**Arabidopsis thaliana BTR1 – Protein BTR1**

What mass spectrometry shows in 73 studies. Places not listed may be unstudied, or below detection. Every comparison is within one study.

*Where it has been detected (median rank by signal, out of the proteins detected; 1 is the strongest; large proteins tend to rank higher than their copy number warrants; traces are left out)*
* leaf epidermis [no. 420 of 3700 (1 study)]
* mature pollen [no. 450 of 3700 (1 study)]
* seed [no. 320 of 1400 (3 studies, 240 to 370)]
* seedling [no. 540 of 3800 (21 studies, middle half 410 to 650)]
* whole plant [no. 600 of 4600 (5 studies, 440 to 1800)]
* root [no. 660 of 4800 (7 studies, 320 to 1400)]
* leaf epidermis (Arabidopsis thaliana with Fusarium graminearum) [no. 610 of 3600 (1 study)]
* seedling (Arabidopsis thaliana with Actinacidiphila bryophytorum) [no. 520 of 2400 (1 study)]
* shoot [no. 740 of 4100 (6 studies, 260 to 1600)]
* seedling (Arabidopsis thaliana with Actinacidiphila cocklensis) [no. 560 of 2400 (1 study)]
* dry seed [no. 620 of 2800 (1 study)]
* leaf [no. 600 of 2100 (17 studies, middle half 440 to 690)]
* rosette [no. 780 of 3100 (4 studies, 470 to 1100)]
* cell suspension culture [no. 1200 of 4800 (1 study)]
* cultured cells [no. 1300 of 3500 (3 studies, 1200 to 1300)]

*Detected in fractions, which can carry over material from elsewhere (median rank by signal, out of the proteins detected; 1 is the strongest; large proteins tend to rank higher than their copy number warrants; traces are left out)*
* leaf, membranes [no. 520 of 2600 (1 study)]
* cotyledon, soluble fraction [no. 440 of 1800 (1 study)]
* seed, monosomes [no. 880 of 6300 (1 study)]
* chloroplasts [no. 750 of 3700 (1 study)]
* leaf, thylakoid membranes [no. 580 of 2000 (1 study)]
* hypocotyl, cytosol [no. 710 of 2900 (1 study)]
* cell suspension culture, soluble fraction [no. 1300 of 6000 (1 study)]
* seed, polysomes [no. 1400 of 5300 (1 study)]

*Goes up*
* Cvi-0 vs Col-0, imbibed seeds, polysomal fraction, in seeds of Arabidopsis thaliana accession Cvi-0 vs seeds of Arabidopsis thaliana accession Col-0: 2.2-fold (n=3)

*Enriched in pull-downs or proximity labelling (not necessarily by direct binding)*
* AtGRP7 RNA-bait pull-down vs empty beads, in pull-downs with beads from nucleoplasmic protein extract of Arabidopsis thaliana: 5.5-fold (n=4)
* BIN2-YFP-TurboID vs YFP-YFP-TurboID proximity labeling, in transgenic Arabidopsis thaliana seedlings expressing TurboID fusions, grown 16 days on 14N or 15N medium: 2.5-fold (n=2)
* pri-miR159a stem-loop RNA pull-down vs empty beads, in streptavidin bead pull-downs of nucleoplasmic extracts from aerial parts of 14-day-old Arabidopsis thaliana Col-0 plants: 8.2-fold (n=4)

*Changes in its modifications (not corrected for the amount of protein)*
* S25 phosphorylation (Q9LZ82): phosphate vs phosphate-starved, in Arabidopsis thaliana suspension cell cultures: 2.4-fold lower (n=4)